# Haloferax volcanii HVO_2160, Secreted glycoprotein

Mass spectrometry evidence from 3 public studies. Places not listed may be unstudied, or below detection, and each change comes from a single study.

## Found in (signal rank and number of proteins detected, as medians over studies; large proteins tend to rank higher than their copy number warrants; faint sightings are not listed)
- cultured cells  rank 75 of 2100 (2 studies, 68 to 82)

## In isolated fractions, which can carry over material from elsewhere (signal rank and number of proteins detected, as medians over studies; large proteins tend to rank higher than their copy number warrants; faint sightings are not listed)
- cultured cells, membranes  rank 82 of 2200 (1 study)
- cultured cells, soluble fraction  rank 310 of 2200 (1 study)